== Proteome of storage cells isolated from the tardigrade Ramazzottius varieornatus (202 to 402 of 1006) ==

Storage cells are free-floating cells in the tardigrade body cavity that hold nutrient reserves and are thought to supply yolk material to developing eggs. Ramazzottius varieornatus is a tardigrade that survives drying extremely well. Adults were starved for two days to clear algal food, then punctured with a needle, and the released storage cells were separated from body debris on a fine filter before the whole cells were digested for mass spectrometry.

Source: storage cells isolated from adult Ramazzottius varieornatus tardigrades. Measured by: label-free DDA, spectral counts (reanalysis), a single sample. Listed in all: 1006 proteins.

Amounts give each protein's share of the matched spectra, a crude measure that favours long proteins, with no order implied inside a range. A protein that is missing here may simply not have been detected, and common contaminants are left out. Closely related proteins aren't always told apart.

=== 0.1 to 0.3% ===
RvY_00564-1 (Ubiquitin-ribosomal protein eS31 fusion protein); RvY_01278-1 (Small ribosomal subunit protein eS17); RvY_02204-1 (VIT domain-containing protein); RvY_03959-1 (40S ribosomal protein S4); RvY_05552-1 (Succinate--CoA ligase); RvY_05702 (Paraoxonase); RvY_05747-1 (Uncharacterized protein); RvY_07065-1 (Glutamyl-tRNA synthetase); RvY_07243-1 (Programmed cell death protein 4); RvY_08641-1 (Uncharacterized protein); RvY_08691-1 (Uncharacterized protein); RvY_09390-1 (Large ribosomal subunit protein uL4 C-terminal domain-containing protein); RvY_10136-1 (glycogenin glucosyltransferase); RvY_10668-1 (Eukaryotic translation initiation factor 2 subunit 1); RvY_10818-1 (Large ribosomal subunit protein uL30); RvY_11235-1 (Cystatin domain-containing protein); RvY_11443-1 (6-phosphogluconate dehydrogenase, decarboxylating); RvY_12500-1 (FABP6); RvY_12547-1 (T-complex protein 1 subunit zeta); RvY_12702-1 (Alanine--glyoxylate aminotransferase 2, mitochondrial).
RvY_13205-1 (FAD/NAD(P)-binding domain-containing protein); RvY_13540-1 (T-complex protein 1 subunit alpha); RvY_13878-1 (K Homology domain-containing protein); RvY_15021-1 (Aspartate aminotransferase); RvY_16379-1 (RRM domain-containing protein); RvY_17897-1 (LEA4); RvY_17964-1 (Uncharacterized protein); RvY_18076-1 (26S proteasome non-ATPase regulatory subunit 2); RvY_18609-1 (serine--tRNA ligase); RvY_19359-1 (60S ribosomal protein L3).

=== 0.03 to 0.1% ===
ATPM2 (Tardigrade-unique protein with predicted mitochondria targeting peptide 2); Dsup (Damage suppressor protein); RvY_00073-1 (NAC-A/B domain-containing protein); RvY_00281-1 (Cytochrome P450); RvY_00321-1 (Apolipoprotein D); RvY_00377-1 (Very long-chain specific acyl-CoA dehydrogenase, mitochondrial); RvY_00618-1 (Uncharacterized protein); RvY_00651-1 (Superoxide dismutase); RvY_00736-1 (Peptidase M28 domain-containing protein); RvY_00879-1 (Uncharacterized protein); RvY_00921-1 (Uncharacterized protein); RvY_00941-1 (Uncharacterized protein); RvY_00945-1 (CAHS5); RvY_01044 (ADF-H domain-containing protein); RvY_01159-1 (Prohibitin); RvY_01321-1 (Sodium/potassium-transporting ATPase subunit alpha); RvY_01333-1 (LRRCT domain-containing protein); RvY_01448-1 (Dehydrogenase/reductase SDR family member 1); RvY_01481-1 (Eukaryotic translation initiation factor 3 subunit B); RvY_01499-1 (Nuclear migration protein nudC); RvY_02173-1 (Uncharacterized protein).
RvY_02228-1 (Phosphoserine aminotransferase); RvY_02388-1 (Uncharacterized protein); RvY_02609-1 (Large ribosomal subunit protein uL11); RvY_02615-1 (Expansin-like EG45 domain-containing protein); RvY_02635-1 (Peptidase M13 C-terminal domain-containing protein); RvY_03180-1 (Uncharacterized protein); RvY_03214-1 (Uncharacterized protein); RvY_03235-1 (Peptidase M24 domain-containing protein); RvY_03967-1 (HSP20-3); RvY_04156-1 (EF-hand domain-containing protein); RvY_04211-1 (Uncharacterized protein); RvY_04622-1 (Gelsolin-like domain-containing protein); RvY_04713-1 (Phosphotransferase); RvY_04766-1 (Glutathione S-transferase omega); RvY_04869-1 (Isovaleryl-CoA dehydrogenase, mitochondrial); RvY_04951-1 (Angiotensin-converting enzyme); RvY_05058-1 (Chitin-binding type-2 domain-containing protein); RvY_05096-1 (T-complex protein 1 subunit epsilon); RvY_05186-1 (Eukaryotic translation initiation factor 3 subunit L); RvY_05337-1 (Endoplasmic reticulum transmembrane protein); RvY_05362-1 (Proteasome subunit alpha type).
RvY_05376-1 (thioredoxin-dependent peroxiredoxin); RvY_05401 (Uncharacterized protein); RvY_05477-1 (H(+)-transporting two-sector ATPase); RvY_05613-1 (3-oxo-5-alpha-steroid 4-dehydrogenase C-terminal domain-containing protein); RvY_05640-1 (Hemerythrin-like domain-containing protein); RvY_05677-1 (SH3 domain-containing protein); RvY_05985-1 (Insulin-degrading enzyme); RvY_06258-1 (Uncharacterized protein); RvY_06352-1 (Solute-binding protein family 3/N-terminal domain-containing protein); RvY_06465-1 (Uncharacterized protein); RvY_06624-1 (rRNA 2'-O-methyltransferase fibrillarin); RvY_06744-1 (Metalloendopeptidase); RvY_06764-1 (Chitin-binding type-2 domain-containing protein); RvY_06803-1 (GDP-mannose 4,6 dehydratase); RvY_06986-1 (Enoyl reductase (ER) domain-containing protein); RvY_07001-1 (Peptidase M13 C-terminal domain-containing protein); RvY_07018-1 (Carbonic anhydrase); RvY_07071-1 (26S proteasome regulatory subunit 7); RvY_07384-1 (Uncharacterized protein); RvY_07476-1 (SEA domain-containing protein); RvY_07482-1 (Nucleoside diphosphate kinase).
RvY_07519-1 (Peroxiredoxin-5); RvY_07563 (Calponin-homology (CH) domain-containing protein); RvY_07570-1 (Uncharacterized protein); RvY_07609-1 (Small ribosomal subunit protein uS13); RvY_07642-1 (1-Cys peroxiredoxin); RvY_07732-1 (aldehyde dehydrogenase (NAD(+))); RvY_07847 (Lysosome-associated membrane glycoprotein 5); RvY_07925-1 (Glucosidase II subunit alpha); RvY_08067-1 (Uncharacterized protein); RvY_08214 (Sulfite oxidase); RvY_08518-1 (Small ribosomal subunit protein RACK1); RvY_08656-1 (Adenosylhomocysteinase); RvY_08680-1 (Electron transfer flavoprotein subunit beta); RvY_08827-1 (Alpha-2-macroglobulin receptor-associated protein); RvY_08856-1 (Translocon-associated protein subunit delta); RvY_08907-1 (Uncharacterized protein); RvY_09008-1 (Medium-chain specific acyl-CoA dehydrogenase, mitochondrial); RvY_09012-1 (Ferritin); RvY_09244-1 (Obg-like ATPase 1); RvY_09297-1 (Uncharacterized protein); RvY_09369-1 (Hsp90 chaperone protein kinase-targeting subunit).
RvY_09372-1 (Coatomer subunit beta); RvY_09412-1 (Dolichyl-diphosphooligosaccharide--protein glycosyltransferase 48 kDa subunit); RvY_09534-1 (Stress-induced-phosphoprotein 1); RvY_09665-1 (Sorting nexin); RvY_09802-1 (Uncharacterized protein); RvY_09848-1 (T-complex protein 1 subunit eta); RvY_09952-1 (Nucleosome assembly protein); RvY_09960-1 (10 kDa heat shock protein, mitochondrial); RvY_09994-1 (protein disulfide-isomerase); RvY_10006-1 (DUF4139 domain-containing protein); RvY_10056-1 (glutathione transferase); RvY_10057-1 (glutathione transferase); RvY_10182-1 (Tryptophan 2,3-dioxygenase); RvY_10463-1 (Hemerythrin-like domain-containing protein); RvY_10468-1 (Aldehyde dehydrogenase domain-containing protein); RvY_10517-1 (LEM domain-containing protein); RvY_10536-1 (UDP-glucuronosyltransferase); RvY_10685-1 (peptidylprolyl isomerase); RvY_10800-1 (Cystatin domain-containing protein); RvY_10964-1 (Peptidyl-prolyl cis-trans isomerase); RvY_11050-1 (Calponin).
RvY_12183-1 (Sulfotransferase domain-containing protein); RvY_12231-1 (Apple domain-containing protein); RvY_12435-1 (cystathionine gamma-lyase); RvY_12482-1 (Chitin-binding type-3 domain-containing protein); RvY_12483-1 (Chitin-binding type-3 domain-containing protein); RvY_12651-1 (Chitin-binding type-2 domain-containing protein); RvY_12764-1 (Secreted protein); RvY_12865-1 (UDP-glucose 4-epimerase); RvY_12965-1 (Uncharacterized protein); RvY_13039-1 (Mannosylglycerate hydrolase MGH1-like glycoside hydrolase domain-containing protein); RvY_13060-1 (TPS-TPP); RvY_13095-1 (Trans-1,2-dihydrobenzene-1,2-diol dehydrogenase); RvY_13107-1 (DOMON domain-containing protein); RvY_13337-1 (Glycine zipper domain-containing protein); RvY_13475-1 (HSP20-7); RvY_13534-1 (Aconitate hydratase, mitochondrial); RvY_13575-1 (UBA domain-containing protein); RvY_13580-1 (peptidylprolyl isomerase); RvY_13718-1 (hydroxyacylglutathione hydrolase); RvY_13783-1 (Coatomer subunit alpha); RvY_13849 (Alpha-mannosidase).
RvY_13942-1 (Beta-hexosaminidase); RvY_13943-1 (Uncharacterized protein); RvY_14075-1 (Eukaryotic translation initiation factor 3 subunit A); RvY_14214-1 (1,4-alpha-glucan branching enzyme); RvY_14261-1 (Uncharacterized protein); RvY_14284-1 (Uncharacterized protein); RvY_14300 (PH domain-containing protein); RvY_14392-1 (leucine--tRNA ligase); RvY_14481-1 (Urocanate hydratase); RvY_14544-1 (Large ribosomal subunit protein eL6); RvY_14812-1 (Serpin domain-containing protein); RvY_14905-1 (Propionyl-CoA carboxylase beta chain, mitochondrial); RvY_15000-1 (Eukaryotic translation initiation factor 3 subunit G); RvY_15410-1 (Thiolase N-terminal domain-containing protein); RvY_15624-1 (Uncharacterized protein); RvY_15820-1 (Large ribosomal subunit protein eL30); RvY_15986-1 (Phosphatidylethanolamine-binding protein); RvY_16033-1 (PCI domain-containing protein); RvY_16112 (Uncharacterized protein); RvY_16235 (Uncharacterized protein); RvY_16361-1 (Peptidase metallopeptidase domain-containing protein).
RvY_16467-1 (Dehydrogenase/reductase SDR family member 11); RvY_16493-1 (Serpin domain-containing protein); RvY_16734-1 (Eukaryotic translation initiation factor 2 subunit 2); RvY_16824-1 (CAHS14); RvY_16840-1 (Catalase); RvY_17368-1 (Arf-GAP domain-containing protein); RvY_17376-1 (T-complex protein 1 subunit beta); RvY_17524-1 (Vitellogenin domain-containing protein); RvY_17603-1 (ribonuclease H); RvY_17823-1 (Serine/threonine-protein phosphatase 4 regulatory subunit 2); RvY_17830-1 (Small ribosomal subunit protein uS2); RvY_17931-1 (PPM-type phosphatase domain-containing protein); RvY_17945 (Immunoglobulin I-set domain-containing protein); RvY_18136-1 (E1 ubiquitin-activating enzyme); RvY_18251-1 (Small ribosomal subunit protein eS28); RvY_18280-1 (LEA1); RvY_18356-1 (Proteasome subunit alpha type); RvY_18422-1 (Di-N-acetylchitobiase); RvY_18498-1 (60S ribosomal protein L13); RvY_18501-1 (ATP synthase subunit d, mitochondrial); RvY_18697-1 (Transaldolase).
RvY_18753-1 (Stathmin); RvY_18944-1 (Uncharacterized protein); RvY_18960-1 (Aspartate aminotransferase).